# T-complex protein 1, alpha subunit, putative (Tb927.11.16760) in Trypanosoma brucei

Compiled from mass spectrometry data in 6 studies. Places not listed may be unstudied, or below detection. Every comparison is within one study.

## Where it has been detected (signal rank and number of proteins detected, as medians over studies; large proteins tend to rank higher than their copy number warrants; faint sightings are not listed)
bloodstream form	rank 210 of 3900 (1 study)
cultured cells	rank 220 of 3700 (4 studies, 33 to 310)

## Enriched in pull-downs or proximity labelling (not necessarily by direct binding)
TbVPS23 pull-down vs untagged control pull-down — anti-GFP pull-downs from cryomilled Trypanosoma brucei cells — 5.8× (n=2)